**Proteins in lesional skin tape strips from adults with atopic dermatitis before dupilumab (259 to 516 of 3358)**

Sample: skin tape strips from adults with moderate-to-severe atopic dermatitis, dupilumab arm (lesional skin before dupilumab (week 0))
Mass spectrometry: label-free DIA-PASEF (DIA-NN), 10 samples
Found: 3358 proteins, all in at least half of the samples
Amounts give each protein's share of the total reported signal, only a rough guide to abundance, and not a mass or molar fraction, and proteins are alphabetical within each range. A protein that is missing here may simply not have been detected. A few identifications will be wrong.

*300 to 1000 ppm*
AHCY Adenosylhomocysteinase [P23526]
ALDH9A1 4-trimethylaminobutyraldehyde dehydrogenase [P49189]
APOA2 Apolipoprotein A-II [P02652]
ARPC2 Actin-related protein 2/3 complex subunit 2 [O15144]
C11orf54 Ester hydrolase C11orf54 [Q9H0W9]
CAMK2D Calcium/calmodulin-dependent protein kinase type II subunit delta [Q13557]
COPB2 Coatomer subunit beta' [P35606]
COX7A2 Cytochrome c oxidase subunit 7A2, mitochondrial [P14406]
CPNE3 Copine-3 [O75131]
CTSC Dipeptidyl peptidase 1 [P53634]
CTSV Cathepsin L2 [O60911]
CYB5R1 NADH-cytochrome b5 reductase 1 [Q9UHQ9]
DDOST Dolichyl-diphosphooligosaccharide--protein glycosyltransferase 48 kDa subunit [P39656]
DDX17 Probable ATP-dependent RNA helicase DDX17 [Q92841]
DDX39A ATP-dependent RNA helicase DDX39A [O00148]
DDX3X ATP-dependent RNA helicase DDX3X [O00571]
DNASE2 Deoxyribonuclease-2-alpha [O00115]
DPP7 Dipeptidyl peptidase 2 [Q9UHL4]
DSTN Destrin [P60981]
EEF1G Elongation factor 1-gamma [P26641]
ERLIN2 Erlin-2 [O94905]
GDPD3 Lysophospholipase D GDPD3 [Q7L5L3]
GLRX Glutaredoxin-1 [P35754]
GNAS Guanine nucleotide-binding protein G(s) subunit alpha isoforms short [P63092]
GNB2 Guanine nucleotide-binding protein G(I)/G(S)/G(T) subunit beta-2 [P62879]
GPI Glucose-6-phosphate isomerase [P06744]
GSTO1 Glutathione S-transferase omega-1 [P78417]
H1-4 Histone H1.4 [P10412]
H1-5 Histone H1.5 [P16401]
H3-7 Histone H3-7 [Q5TEC6]
HARS1 Histidine--tRNA ligase, cytoplasmic [P12081]
HSD17B4 Peroxisomal multifunctional enzyme type 2 [P51659]
IDH1 Isocitrate dehydrogenase [NADP] cytoplasmic [O75874]
IGHV1-2 Immunoglobulin heavy variable 1-2 [P23083]
IGHV3-30/IGHV3-30-5 Immunoglobulin heavy variable 3-30 [P01768]
IGKV2-28/IGKV2D-28 Immunoglobulin kappa variable 2-28 [A0A075B6P5]
IMPA2 Inositol monophosphatase 2 [O14732]
IQGAP1 Ras GTPase-activating-like protein IQGAP1 [P46940]
JCHAIN Immunoglobulin J chain [P01591]
KHSRP Far upstream element-binding protein 2 [Q92945]
KLK6 Kallikrein-6 [Q92876]
KRT3 Keratin, type II cytoskeletal 3 [P12035]
LAMP1 Lysosome-associated membrane glycoprotein 1 [P11279]
LCN2 Neutrophil gelatinase-associated lipocalin [P80188]
MDH2 Malate dehydrogenase, mitochondrial [P40926]
MT-CO2 Cytochrome c oxidase subunit 2 [P00403]
MYL12B/MYL12A Myosin regulatory light chain 12B [O14950]
NAMPT Nicotinamide phosphoribosyltransferase [P43490]
NME1 Nucleoside diphosphate kinase A [P15531]
ORM1 Alpha-1-acid glycoprotein 1 [P02763]
P4HB Protein disulfide-isomerase [P07237]
PARK7 Parkinson disease protein 7 [Q99497]
PCBP1 Poly(rC)-binding protein 1 [Q15365]
PCBP2 Poly(rC)-binding protein 2 [Q15366]
PDIA3 Protein disulfide-isomerase A3 [P30101]
PGK1 Phosphoglycerate kinase 1 [P00558]
PLA2G4E Cytosolic phospholipase A2 epsilon [Q3MJ16]
PLG Plasminogen [P00747]
PLS3 Plastin-3 [P13797]
PRCP Lysosomal Pro-X carboxypeptidase [P42785]
PRDX2 Peroxiredoxin-2 [P32119]
PRTN3 Myeloblastin [P24158]
PSMA2 Proteasome subunit alpha type-2 [P25787]
PSMB1 Proteasome subunit beta type-1 [P20618]
PSMB4 Proteasome subunit beta type-4 [P28070]
QSOX1 Sulfhydryl oxidase 1 [O00391]
RAB35 Ras-related protein Rab-35 [Q15286]
RAN GTP-binding nuclear protein Ran [P62826]
RHOA Transforming protein RhoA [P61586]
RNASE7 Ribonuclease 7 [Q9H1E1]
RPL11 Large ribosomal subunit protein uL5 [P62913]
RPL22 Large ribosomal subunit protein eL22 [P35268]
RPL23A Large ribosomal subunit protein uL23 [P62750]
RPL6 Large ribosomal subunit protein eL6 [Q02878]
RPN1 Dolichyl-diphosphooligosaccharide--protein glycosyltransferase subunit 1 [P04843]
RPS15A Small ribosomal subunit protein uS8 [P62244]
RPS25 Small ribosomal subunit protein eS25 [P62851]
RPS6 Small ribosomal subunit protein eS6 [P62753]
RPSA2/RPSA Small ribosomal subunit protein uS2B [A0A8I5KQE6]
S100A4 Protein S100-A4 [P26447]
SCPEP1 Retinoid-inducible serine carboxypeptidase [Q9HB40]
SERPINB13 Serpin B13 [Q9UIV8]
SERPING1 Plasma protease C1 inhibitor [P05155]
SNRPD3 Small nuclear ribonucleoprotein Sm D3 [P62318]
SULT2B1 Sulfotransferase 2B1 [O00204]
TMED9 Transmembrane emp24 domain-containing protein 9 [Q9BVK6]
TRIM29 Tripartite motif-containing protein 29 [Q14134]
VDAC1 Non-selective voltage-gated ion channel VDAC1 [P21796]
VIM Vimentin [P08670]
VPS26A Vacuolar protein sorting-associated protein 26A [O75436]
VTN Vitronectin [P04004]
WDR1 WD repeat-containing protein 1 [O75083]
YOD1 Ubiquitin thioesterase OTU1 [Q5VVQ6]
YWHAE 14-3-3 protein epsilon [P62258]

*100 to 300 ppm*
ABCA12 Glucosylceramide transporter ABCA12 [Q86UK0]
ACP3 Prostatic acid phosphatase [P15309]
ACP7 Acid phosphatase type 7 [Q6ZNF0]
ALAD Delta-aminolevulinic acid dehydratase [P13716]
ALDH7A1 Alpha-aminoadipic semialdehyde dehydrogenase [P49419]
AMBP Protein AMBP [P02760]
APEH Acylamino-acid-releasing enzyme [P13798]
APOB Apolipoprotein B-100 [P04114]
APOE Apolipoprotein E [P02649]
ARF6 ADP-ribosylation factor 6 [P62330]
ARHGDIA Rho GDP-dissociation inhibitor 1 [P52565]
ARL8B ADP-ribosylation factor-like protein 8B [Q9NVJ2]
ARPC3 Actin-related protein 2/3 complex subunit 3 [O15145]
ARPC5 Actin-related protein 2/3 complex subunit 5 [O15511]
ARPC5L Actin-related protein 2/3 complex subunit 5-like protein [Q9BPX5]
ATP6V1B2 V-type proton ATPase subunit B, brain isoform [P21281]
BAG6 Large proline-rich protein BAG6 [P46379]
CA2 Carbonic anhydrase 2 [P00918]
CALR Calreticulin [P27797]
CCT5 T-complex protein 1 subunit epsilon [P48643]
CCT8 T-complex protein 1 subunit theta [P50990]
CDC5L Cell division cycle 5-like protein [Q99459]
CERS3 Ceramide synthase 3 [Q8IU89]
CFH Complement factor H [P08603]
CHI3L2 Chitinase-3-like protein 2 [Q15782]
CLIC1 Chloride intracellular channel protein 1 [O00299]
CLIC3 Chloride intracellular channel protein 3 [O95833]
CLTC Clathrin heavy chain 1 [Q00610]
CP Ceruloplasmin [P00450]
CPM Carboxypeptidase M [P14384]
CTSH Pro-cathepsin H [P09668]
CYCS Cytochrome c [P99999]
DAD1 Dolichyl-diphosphooligosaccharide--protein glycosyltransferase subunit DAD1 [P61803]
DDX6 Probable ATP-dependent RNA helicase DDX6 [P26196]
DLST Dihydrolipoyllysine-residue succinyltransferase component of 2-oxoglutarate dehydrogenase complex, mitochondrial [P36957]
DNM2 Dynamin-2 [P50570]
DUSP23 Dual specificity protein phosphatase 23 [Q9BVJ7]
DYNLL2 Dynein light chain 2, cytoplasmic [Q96FJ2]
EEF1B2 Elongation factor 1-beta [P24534]
EEF1D Elongation factor 1-delta [P29692]
EHD1 EH domain-containing protein 1 [Q9H4M9]
EPHX3 Epoxide hydrolase 3 [Q9H6B9]
EPS8L1 Epidermal growth factor receptor kinase substrate 8-like protein 1 [Q8TE68]
ERP29 Endoplasmic reticulum resident protein 29 [P30040]
FASN Fatty acid synthase [P49327]
FBL rRNA 2'-O-methyltransferase fibrillarin [P22087]
FSCN1 Fascin [Q16658]
GC Vitamin D-binding protein [P02774]
GCA Grancalcin [P28676]
GLO1 Lactoylglutathione lyase [Q04760]
GLOD4 Glyoxalase domain-containing protein 4 [Q9HC38]
GLTP Glycolipid transfer protein [Q9NZD2]
GLUL Glutamine synthetase [P15104]
GOT1 Aspartate aminotransferase, cytoplasmic [P17174]
GRN Progranulin [P28799]
GSS Glutathione synthetase [P48637]
HBD Hemoglobin subunit delta [P02042]
HIP1R Huntingtin-interacting protein 1-related protein [O75146]
HM13 Signal peptide peptidase [Q8TCT9]
HMOX1 Heme oxygenase 1 [P09601]
HNRNPA1 Heterogeneous nuclear ribonucleoprotein A1 [P09651]
HNRNPC Heterogeneous nuclear ribonucleoproteins C1/C2 [P07910]
HNRNPH2 Heterogeneous nuclear ribonucleoprotein H2 [P55795]
HSPA2 Heat shock-related 70 kDa protein 2 [P54652]
HSPE1 10 kDa heat shock protein, mitochondrial [P61604]
IGHG3 Immunoglobulin heavy constant gamma 3 [P01860]
IGHV1-69 Immunoglobulin heavy variable 1-69 [P01742]
IL37 Interleukin-37 [Q9NZH6]
IMPA1 Inositol monophosphatase 1 [P29218]
IMPDH2 Inosine-5'-monophosphate dehydrogenase 2 [P12268]
ITIH2 Inter-alpha-trypsin inhibitor heavy chain H2 [P19823]
KLK11 Kallikrein-11 [Q9UBX7]
KNG1 Kininogen-1 [P01042]
KRT34 Keratin, type I cuticular Ha4 [O76011]
LCN1 Lipocalin-1 [P31025]
LGALSL Galectin-related protein [Q3ZCW2]
MANF Mesencephalic astrocyte-derived neurotrophic factor [P55145]
MSN Moesin [P26038]
MVP Major vault protein [Q14764]
NACA Nascent polypeptide-associated complex subunit alpha, muscle-specific form [E9PAV3]
NAPA Alpha-soluble NSF attachment protein [P54920]
NCSTN Nicastrin [Q92542]
NME2P1 Putative nucleoside diphosphate kinase [O60361]
OTUB1 Ubiquitin thioesterase OTUB1 [Q96FW1]
PABPC1 Polyadenylate-binding protein 1 [P11940]
PAICS Bifunctional phosphoribosylaminoimidazole carboxylase/phosphoribosylaminoimidazole succinocarboxamide synthetase [P22234]
PCYOX1 Prenylcysteine oxidase 1 [Q9UHG3]
PGLS 6-phosphogluconolactonase [O95336]
PGM2 Phosphopentomutase [Q96G03]
PHB1 Prohibitin 1 [P35232]
PHGDH D-3-phosphoglycerate dehydrogenase [O43175]
PITHD1 PITH domain-containing protein 1 [Q9GZP4]
PITPNB Phosphatidylinositol transfer protein beta isoform [P48739]
PLA2G4B Cytosolic phospholipase A2 beta [P0C869]
PPIB Peptidyl-prolyl cis-trans isomerase B [P23284]
PRPF3 U4/U6 small nuclear ribonucleoprotein Prp3 [O43395]
PSMA3 Proteasome subunit alpha type-3 [P25788]
PSMA5 Proteasome subunit alpha type-5 [P28066]
PSMB5 Proteasome subunit beta type-5 [P28074]
PSMB6 Proteasome subunit beta type-6 [P28072]
PSMB7 Proteasome subunit beta type-7 [Q99436]
PSMC3 26S proteasome regulatory subunit 6A [P17980]
PSMD14 26S proteasome non-ATPase regulatory subunit 14 [O00487]
PSMD6 26S proteasome non-ATPase regulatory subunit 6 [Q15008]
PSMD7 26S proteasome non-ATPase regulatory subunit 7 [P51665]
PSME1 Proteasome activator complex subunit 1 [Q06323]
PTGES Prostaglandin E synthase [O14684]
PTGS1 Prostaglandin G/H synthase 1 [P23219]
RAB11B Ras-related protein Rab-11B [Q15907]
RAB18 Ras-related protein Rab-18 [Q9NP72]
RAB1B Ras-related protein Rab-1B [Q9H0U4]
RAB2A Ras-related protein Rab-2A [P61019]
RAB6A Ras-related protein Rab-6A [P20340]
RAC1 Ras-related C3 botulinum toxin substrate 1 [P63000]
RAP1B Ras-related protein Rap-1b [P61224]
RNASE6 Ribonuclease K6 [Q93091]
RO60 RNA-binding protein RO60 [P10155]
RPL18 Large ribosomal subunit protein eL18 [Q07020]
RPL27A Large ribosomal subunit protein uL15 [P46776]
RPL30 Large ribosomal subunit protein eL30 [P62888]
RPL4 Large ribosomal subunit protein uL4 [P36578]
RPS11 Small ribosomal subunit protein uS17 [P62280]
RPS12 Small ribosomal subunit protein eS12 [P25398]
RPS16 Small ribosomal subunit protein uS9 [P62249]
RPS18 Small ribosomal subunit protein uS13 [P62269]
RPS2 Small ribosomal subunit protein uS5 [P15880]
RPS21 Small ribosomal subunit protein eS21 [P63220]
S100A11 Protein S100-A11 [P31949]
S100A6 Protein S100-A6 [P06703]
S100P Protein S100-P [P25815]
SCARB2 Lysosome membrane protein 2 [Q14108]
SCGB1D2 Secretoglobin family 1D member 2 [O95969]
SDCBP2 Syntenin-2 [Q9H190]
SEC11A Signal peptidase complex catalytic subunit SEC11A [P67812]
SELENBP1 Methanethiol oxidase [Q13228]
SERPINA3 Alpha-1-antichymotrypsin [P01011]
SERPINB1 Leukocyte elastase inhibitor [P30740]
SERPINB6 Serpin B6 [P35237]
SGSH N-sulphoglucosamine sulphohydrolase [P51688]
SNRPE Small nuclear ribonucleoprotein E [P62304]
SOD2 Superoxide dismutase [Mn], mitochondrial [P04179]
SORD Sorbitol dehydrogenase [Q00796]
SSR4 Translocon-associated protein subunit delta [P51571]
STS Steryl-sulfatase [P08842]
SUB1 Activated RNA polymerase II transcriptional coactivator p15 [P53999]
TGM5 Protein-glutamine gamma-glutamyltransferase 5 [O43548]
TKT Transketolase [P29401]
TMEM109 Voltage-gated monoatomic cation channel TMEM109 [Q9BVC6]
TMEM43 Transmembrane protein 43 [Q9BTV4]
TMOD3 Tropomodulin-3 [Q9NYL9]
TOLLIP Toll-interacting protein [Q9H0E2]
TPM1 Tropomyosin alpha-1 chain [P09493]
TPM4 Tropomyosin alpha-4 chain [P67936]
TTR Transthyretin [P02766]
TUBA1A Tubulin alpha-1A chain [Q71U36]
UBR5 E3 ubiquitin-protein ligase UBR5 [O95071]
UFD1 Ubiquitin recognition factor in ER-associated degradation protein 1 [Q92890]
UPF2 Regulator of nonsense transcripts 2 [Q9HAU5]
USP5 Ubiquitin carboxyl-terminal hydrolase 5 [P45974]
VDAC2 Non-selective voltage-gated ion channel VDAC2 [P45880]
VPS35 Vacuolar protein sorting-associated protein 35 [Q96QK1]
VPS4B Vacuolar protein sorting-associated protein 4B [O75351]
VWA5A von Willebrand factor A domain-containing protein 5A [O00534]
YWHAQ 14-3-3 protein theta [P27348]